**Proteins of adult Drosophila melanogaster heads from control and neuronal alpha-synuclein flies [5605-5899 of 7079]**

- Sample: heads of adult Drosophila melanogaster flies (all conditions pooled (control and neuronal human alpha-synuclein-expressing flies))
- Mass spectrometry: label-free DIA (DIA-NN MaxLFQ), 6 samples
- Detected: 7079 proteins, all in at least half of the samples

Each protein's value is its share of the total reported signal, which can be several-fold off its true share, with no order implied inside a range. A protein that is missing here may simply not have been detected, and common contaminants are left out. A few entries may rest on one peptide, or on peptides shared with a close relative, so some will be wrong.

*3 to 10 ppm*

| Gene | Name |
| --- | --- |
| 11723 | LD29420p |
| Ac13E | Adenylyl cyclase 13E, isoform C |
| Alg10 | Dol-P-Glc:Glc(2)Man(9)GlcNAc(2)-PP-Dol alpha-1,2-glucosyltransferase |
| Ankle2 | Ankyrin repeat and LEM domain-containing protein 2 homolog |
| anne | Cation-transporting ATPase |
| anon-EST:fe2A9 | Uncharacterized protein, isoform A |
| anon-WO0118547.111 | Uncharacterized protein, isoform C |
| anon-WO0172774.58 | LD47970p |
| Apc | APC-like, isoform A |
| Arip4 | Helicase ARIP4 |
| Art3 | Arginine methyltransferase 3, isoform A |
| ATP8B | Phospholipid-transporting ATPase |
| babo | Receptor protein serine/threonine kinase |
| ball | Nucleosomal histone kinase 1 |
| Bap170 | Brahma associated protein 170kD |
| BcDNA:GH27361 | Uncharacterized protein, isoform B |
| Bem46 | Bem46 |
| BEST:LD29336 | CG8326-PA |
| bin3 | 7SK snRNA methylphosphate capping enzyme bin3 |
| Blos1 | Biogenesis of lysosome-related organelles complex 1 subunit 1 |
| blot | Bloated tubules, isoform B |
| Boh2 | Buddy of Hmr 2, isoform A |
| Brd7-9 | Bromodomain containing 7/9 |
| bys | Bystin |
| c-SP8 | CLIP domain-containing serine protease |
| Ca-alpha1D | Voltage-dependent calcium channel type D subunit alpha-1 |
| Cdc23 | Cell division cycle 23, isoform A |
| Cdc2rk | Cdc2-related kinase |
| Cf2 | Chorion transcription factor Cf2 |
| CG11578 | Uncharacterized protein, isoform A |
| CG11945 | Shootin-1 |
| CG12259 | Protein FAM50 homolog |
| CG14286 | UPF0488 protein CG14286 |
| CG1542 | Probable rRNA-processing protein EBP2 homolog |
| CG15743 | Putative inositol monophosphatase 3 |
| CG1785 | Ribosome biogenesis protein NOP53 |
| CG2691 | RRP12-like protein |
| CG30493;CG30496;l(2)08492 | RE73310p |
| CG34039-RA | IP19808p |
| CG34141-RA | FI12857p |
| CG42402-RC | MIP32738p1 |
| CG5584 | MIP05773p |
| CG6729 | Nonsense-mediated mRNA decay factor SMG8 |
| CG6740 | Uncharacterized protein, isoform I |
| CG7137 | Ribosomal RNA-processing protein 8 |
| CG7198 | Dipeptidase |
| CG9783 | Guanylate cyclase |
| CG9865(uORF1) | GH02741p1 |
| CG9890 | Zinc finger protein 277 |
| ckn | Caskin, isoform B |
| clumsy | Clumsy, isoform B |
| cnn | Centrosomin |
| Cpr92F | Cuticular protein 92F |
| CT21241 | FI21454p1 |
| CT23219 | Ig-like domain-containing protein |
| CTCF | CTCF |
| CycH | Cyclin-H |
| CycT | Cyclin-T |
| Cyp317a1 | Probable cytochrome P450 317a1 |
| Cyp40 | Cyclophilin 40, isoform A |
| d4 | D4, isoform A |
| dao | Down and out, isoform A |
| DIGF-1 | Uncharacterized protein, isoform A |
| dind | Diamond |
| Dmel\CG10151 | FI20143p1 |
| Dmel\CG10175 | carboxylesterase |
| Dmel\CG10543 | Uncharacterized protein, isoform G |
| Dmel\CG10809 | Ankyrin repeat domain-containing protein 54 |
| Dmel\CG10914 | RE23670p |
| Dmel\CG11825 | Uncharacterized protein, isoform C |
| Dmel\CG11892 | GH09761p |
| Dmel\CG11970 | BcDNA.LD23876 |
| Dmel\CG12159 | Uncharacterized protein, isoform A |
| Dmel\CG12241 | RUN and TBC1 domain-containing protein 3 |
| Dmel\CG12560 | IP09231p |
| Dmel\CG12768 | FI03846p |
| Dmel\CG13014 | RE09848p |
| Dmel\CG13018 | Cytochrome c oxidase assembly factor 5 |
| Dmel\CG13059 | Uncharacterized protein |
| Dmel\CG13126 | RE01590p |
| Dmel\CG14102 | Uncharacterized protein |
| Dmel\CG14544 | tRNA (adenine(58)-N(1))-methyltransferase catalytic subunit TRMT61A |
| Dmel\CG14812 | Late endosomal/lysosomal adaptor and MAPK and MTOR activator 5 |
| Dmel\CG16700 | FI17861p1 |
| Dmel\CG16799 | lysozyme |
| Dmel\CG16903 | LD24704p |
| Dmel\CG17249 | LD14179p |
| Dmel\CG17378 | RH29724p |
| Dmel\CG1750 | Methionyl-tRNA formyltransferase |
| Dmel\CG2924 | LD28546p |
| Dmel\CG30094 | RE31204p |
| Dmel\CG3097 | RE43153p |
| Dmel\CG32536 | LD05272p |
| Dmel\CG33301 | Uncharacterized protein, isoform A |
| Dmel\CG34140 | tRNA pseudouridine synthase |
| Dmel\CG3995 | Regulatory protein zeste |
| Dmel\CG40439 | LD05675p |
| Dmel\CG42284 | Uncharacterized protein, isoform D |
| Dmel\CG42488 | Transmembrane protein 141 |
| Dmel\CG42713 | Uncharacterized protein, isoform A |
| Dmel\CG43736 | Uncharacterized protein, isoform I |
| Dmel\CG4617 | LD46272p |
| Dmel\CG46466 | Uncharacterized protein, isoform A |
| Dmel\CG4942 | LD38503p |
| Dmel\CG5335 | Galectin |
| Dmel\CG5439 | LD35592p |
| Dmel\CG5516 | RE18415p |
| Dmel\CG5742 | Uncharacterized protein, isoform C |
| Dmel\CG5776 | LD25466p |
| Dmel\CG5986 | Replication stress response regulator SDE2 |
| Dmel\CG6125 | Uncharacterized protein, isoform A |
| Dmel\CG6665 | Uncharacterized protein |
| Dmel\CG6675 | Uncharacterized protein, isoform B |
| Dmel\CG6683 | LD07728p |
| Dmel\CG7049 | FGE-sulfatase domain-containing protein |
| Dmel\CG7133 | DnaJ homolog subfamily B member 9 |
| Dmel\CG7139 | Smr domain-containing protein |
| Dmel\CG7536 | LD30826p |
| Dmel\CG7695 | GEO10850p1 |
| Dmel\CG7706 | FHA domain-containing protein |
| Dmel\CG7974 | GM02612p |
| Dmel\CG8001 | Uncharacterized protein, isoform A |
| Dmel\CG8064 | GH01043p |
| Dmel\CG9452 | IP12781p |
| Dmel\CG9596 | tRNA (adenine(58)-N(1))-methyltransferase non-catalytic subunit TRM6 |
| Dmel\CG9717 | RE02508p |
| Dnaaf5 | Dynein axonemal assembly factor 5 |
| DnaJ-60 | DnaJ-like protein 60 |
| Dop2R | Dopamine D2-like receptor |
| DopEcR | Dopamine/Ecdysteroid receptor, isoform A |
| dpr9 | Defective proboscis extension response 9, isoform A |
| dRbm7 | RRM domain-containing protein |
| Drep1 | DNAation factor-related protein 1, isoform B |
| dRNF34 | Uncharacterized protein, isoform A |
| Dus2 | Dihydrouridine synthase 2, isoform A |
| Eaat2 | Amino acid transporter |
| ena | Protein enabled |
| exu | Maternal protein exuperantia |
| FBXL8 | FI05230p |
| form3 | Formin 3, isoform B |
| foxo | Forkhead box protein O |
| Frmd5 | FI22325p1 |
| fs(2)ltoPP43 | Probable RNA polymerase II nuclear localization protein SLC7A6OS |
| GABPI | Palmitoyltransferase |
| galla-2 | MIP18 family protein galla-2 |
| GCC88 | GRIP and coiled-coil domain containing 88 kDa |
| gce | Germ cell-expressed bHLH-PAS, isoform C |
| Gcn5 | Histone acetyltransferase |
| gh18008 | GH06388p |
| gol | E3 ubiquitin-protein ligase goliath |
| Golgin84 | Golgin-84 |
| Gpb5 | Glycoprotein hormone beta 5, isoform A |
| grau | Transcription factor grauzone |
| Grip163 | Grip163 |
| Grip75 | Gamma-tubulin complex component 4 homolog |
| gukh | Wiskott-Aldrich syndrome protein family member |
| Gyc76C | Receptor-type guanylate cyclase Gyc76C |
| hep | Dual specificity mitogen-activated protein kinase kinase hemipterous |
| HERC2 | Probable E3 ubiquitin-protein ligase HERC2 |
| Hou | Houki |
| Hsepi | Heparosan-N-sulfate-glucuronate 5-epimerase |
| icln | Methylosome subunit pICln |
| INPP5E | Inositol polyphosphate 5-phosphatase E |
| IntS15 | Integrator complex subunit 15 |
| IntS6 | Integrator complex subunit 6 |
| Irk1 | Inwardly rectifying potassium channel 1, isoform F |
| JIL-1 | Chromosomal serine/threonine-protein kinase JIL-1 |
| JTBR | DJTB-like protein |
| KCNQ | KCNQ potassium channel, isoform F |
| kibra | Protein kibra |
| kirre | Kin of irre, isoform A |
| Krn | Keren |
| kto | Mediator of RNA polymerase II transcription subunit 12 |
| ktub | Protein king tubby |
| l(3)72Dn | Lethal (3) 72Dn, isoform B |
| LD30049 | LD30049p |
| lectin-24Db | HL05328p |
| LP23408p | LP23408p |
| LpR2 | Very low-density lipoprotein receptor |
| LSm1 | U6 snRNA-associated Sm-like protein LSm1 |
| MBD-like | Methyl-CpG binding domain protein-like, isoform C |
| mdlc | CG4973 protein |
| MED20 | Mediator of RNA polymerase II transcription subunit 20 |
| MED4 | Mediator of RNA polymerase II transcription subunit 4 |
| MED8 | Mediator of RNA polymerase II transcription subunit 8 |
| Mer | Moesin/ezrin/radixin homolog 2 |
| MFS15 | Putative inorganic phosphate cotransporter |
| Mip | Allatostatins MIP |
| Mocs2B | Molybdopterin synthase catalytic subunit |
| mre11 | Double-strand break repair protein |
| mri | AT10158p |
| Mrm2 | rRNA methyltransferase 2, mitochondrial |
| Mvb12 | ESCRT-I complex subunit MVB12A |
| Myd88 | LD20892p |
| Naa35 | N-alpha-acetyltransferase 35, NatC auxiliary subunit homolog |
| Naa60 | N-alpha-acetyltransferase 60 |
| NC2beta | Protein Dr1 |
| Nha1 | Na[+]/H[+] hydrogen antiporter 1, isoform A |
| Nin | Ninein homolog |
| Nkap | NF-kappa-B-activating protein |
| Nle | Protein Notchless |
| Nlg2 | FI21425p1 |
| Nlg3 | Neuroligin 3, isoform B |
| Nmrk | SD05789p2 |
| Not10 | CCR4-NOT transcription complex subunit 10 |
| Nprl2 | GATOR complex protein NPRL2 |
| Nprl3 | GATOR complex protein NPRL3 |
| nSMase | Putative neutral sphingomyelinase |
| Obp28a | General odorant-binding protein 28a |
| ohgt | Protein cereblon |
| omd | Integrator complex subunit 5 |
| Orct2 | Organic cation transporter-like protein |
| p | BLOC-2 complex member HPS5 homolog |
| PAN2 | PAN2-PAN3 deadenylation complex catalytic subunit PAN2 |
| PAN3 | PAN2-PAN3 deadenylation complex subunit PAN3 |
| Papst2 | Adenosine 3'-phospho 5'-phosphosulfate transporter 2 |
| pch2 | LD24646p |
| PCNA | Proliferating cell nuclear antigen |
| Pde11 | Dual 3',5'-cyclic-AMP and -GMP phosphodiesterase 11 |
| Pex1 | Peroxin-1 |
| Pex12 | Peroxisome assembly protein 12 |
| Pex6 | Peroxin 6, isoform D |
| Pgant1 | Polypeptide N-acetylgalactosaminyltransferase 1 |
| PGRP-SA | Peptidoglycan-recognition protein SA |
| Plod | Procollagen-lysine,2-oxoglutarate 5-dioxygenase |
| Pof | Protein painting of fourth |
| Polr1E | LD14127p |
| Polr1F | RNA polymerase I subunit F |
| Polr1G | GM15303p |
| Polr2I | DNA-directed RNA polymerase II subunit RPB9 |
| Polr3C | DNA-directed RNA polymerase III subunit RPC3 |
| ppan | Protein Peter pan |
| Ppcdc | Phosphopantothenoylcysteine decarboxylase |
| pre-mod(mdg4)-C | Pre-mod(Mdg4)-C, isoform B |
| Prp16 | RNA helicase |
| put | Serine/threonine-protein kinase receptor |
| px | Plexus, isoform A |
| Rassf | LD40758p |
| Rgk2 | Rad, Gem/Kir family member 2, isoform C |
| Rnf11 | GEO07743p1 |
| Rnmt | mRNA cap guanine-N(7) methyltransferase |
| Rpp30 | GH06023p |
| Rs1 | RNA helicase |
| rswl | Mitochondrial ribonuclease P protein 1 homolog |
| rtet | BcDNA.LD28419 |
| SCAP | Sterol regulatory element-binding protein cleavage-activating protein |
| Sdhaf3 | Succinate dehydrogenase assembly factor 3, mitochondrial |
| Sdr | FI18055p1 |
| SecS | O-phosphoseryl-tRNA(Sec) selenium transferase |
| Sema5c | Semaphorin 5c |
| Serinc | TMS1, isoform F |
| Sesn | Sestrin homolog |
| side-II | Sidestep II, isoform A |
| side-V | Sidestep V, isoform B |
| sigmar | Protein salivary glands marred |
| skd | Mediator of RNA polymerase II transcription subunit 13 |
| sl | 1-phosphatidylinositol 4,5-bisphosphate phosphodiesterase gamma |
| sli | Protein slit |
| sNPF | Short neuropeptide F |
| sns | Sticks and stones, isoform B |
| Snup | Snurportin-1 |
| sol | Calpain-D |
| sowah | Sosondowah, isoform G |
| Sras | CAAX prenyl protease 2 |
| stai | Stathmin, isoform D |
| stumps | Stumps, isoform E |
| stwl | LD17962p |
| Su(var)2-HP2 | Su(Var)2-HP2, isoform A |
| sud1 | Prolyl 3-hydroxylase sudestada1 |
| sut1 | LD44652p |
| Tdp1 | Tyrosyl-DNA phosphodiesterase 1 |
| TfIIEalpha | Transcription initiation factor IIE subunit alpha |
| thw | Thawb |
| Tim8 | Mitochondrial import inner membrane translocase subunit Tim8 |
| tipE | Protein tipE |
| Tl | Protein toll |
| TMPK | Thymidylate kinase |
| tna | Tonalli, isoform E |
| toc | Toucan, isoform A |
| TpnC4 | FI07231p |
| trv | Trivet, isoform I |
| ttk | Protein tramtrack, alpha isoform |
| tweek | Tweek, isoform J |
| UBL3 | LD03728p |
| Ugalt | EG:100G10.5 protein |
| Ugt37A3 | UDP-glycosyltransferase family 37 member A3 |
| UKL | Peptidyl-prolyl cis-trans isomerase |
| Vostok | LD26477p |
| Vps11 | Vacuolar protein sorting-associated protein 11 homolog |
| wde | BcDNA.LD26050 |
| Wdr24 | GATOR2 complex protein Wdr24 |
| X11Lbeta | X11Lbeta, isoform A |
| Xe7 | Xe7, isoform A |
| YL-1 | Vacuolar protein sorting-associated protein 72 homolog |
| zfh2 | Zinc finger protein 2 |